## Rattus norvegicus Rab27a (Ras-related protein Rab-27A) [P23640]

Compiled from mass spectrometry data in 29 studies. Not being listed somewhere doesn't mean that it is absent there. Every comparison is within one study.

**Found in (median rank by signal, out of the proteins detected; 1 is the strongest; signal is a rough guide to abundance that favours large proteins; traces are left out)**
- spinal cord; rank 1300 of 4900 (3 studies, 240 to 3200)
- primitive heart tube; rank 1600 of 7100 (1 study)
- spleen; rank 1000 of 2600 (1 study)
- prostate; rank 1400 of 3900 (1 study)
- blood; rank 870 of 1400 (1 study)
- cultured neuronal cells; rank 1900 of 6300 (1 study)
- thymus; rank 1800 of 3800 (1 study)
- submandibular gland; rank 2100 of 4700 (1 study)
- lung; rank 2400 of 5100 (3 studies, 980 to 3300)
- INS-1E cells; rank 3400 of 10000 (1 study)
- heart left ventricle; rank 2000 of 3300 (1 study)
- lateral septum; rank 2300 of 3800 (1 study)
- PC12 cells; rank 2400 of 3600 (1 study)
- NR8383 cells; rank 3200 of 6000 (1 study)
- glomerulus; rank 3300 of 6200 (1 study)
- neurointermediate lobe of pituitary; rank 3600 of 7400 (2 studies, 2800 to 4400)
- cerebellum molecular layer; rank 3000 of 5100 (1 study)
- frontal cortex; rank 3800 of 6700 (1 study)
- liver; rank 3900 of 5900 (2 studies, 3200 to 4600)
- hippocampus; rank 5200 of 8500 (2 studies, 5000 to 5400)

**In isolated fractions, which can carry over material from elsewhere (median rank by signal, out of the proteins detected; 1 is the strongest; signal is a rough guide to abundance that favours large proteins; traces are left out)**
- brain, synaptic vesicles; rank 680 of 3200 (1 study)

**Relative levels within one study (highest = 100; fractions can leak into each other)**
- lung 100, spleen 86, brain 24, liver 13

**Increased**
- 4 h after 13.5 min ischemia-reperfusion vs early time point, without preconditioning [left ventricular myocardium of adult male Sprague-Dawley rats]: 1.4x (n=8)

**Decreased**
- 3 days of differentiation vs undifferentiated myoblasts [membrane-enriched fraction of rat L6 myoblast cell line differentiated into myotubes]: 1.4x (n=3)
- 7-day myotubes vs undifferentiated myoblasts [membrane-enriched fraction of rat L6 myoblast cell line differentiated into myotubes]: 1.8x (n=3)

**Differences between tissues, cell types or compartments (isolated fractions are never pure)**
- synaptic vesicle fraction vs synaptosome fraction [Rattus norvegicus brain]: 7.6x higher (n=3)
- cytoplasm vs total lysate [Rattus norvegicus INS-1E cells]: 1.6x lower (n=3)
- kidney vs lung [Rattus norvegicus]: 14x lower (n=8, technical repeats)
- tubules vs glomeruli, after ex vivo perifusion [Rattus norvegicus]: 4.2x lower (n=3)
- lung vs kidney [Rattus norvegicus]: quantified only in lung (n=4)